Ift88, Intraflagellar transport 88 in Rattus norvegicus [A0A096MK92]

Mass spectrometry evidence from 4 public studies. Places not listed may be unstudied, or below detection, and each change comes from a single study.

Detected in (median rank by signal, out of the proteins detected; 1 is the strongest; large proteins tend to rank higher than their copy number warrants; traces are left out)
• spermatids — rank 550 of 4200 (1 study)
• spermatocytes — rank 580 of 4300 (1 study)
• testis — rank 2300 of 5600 (1 study)
• Sertoli cells — rank 2700 of 4400 (1 study)
• neurointermediate lobe of pituitary — rank 4300 of 7300 (2 studies, 3500 to 5100)

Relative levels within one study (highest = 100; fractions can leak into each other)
• testis 100, lung 10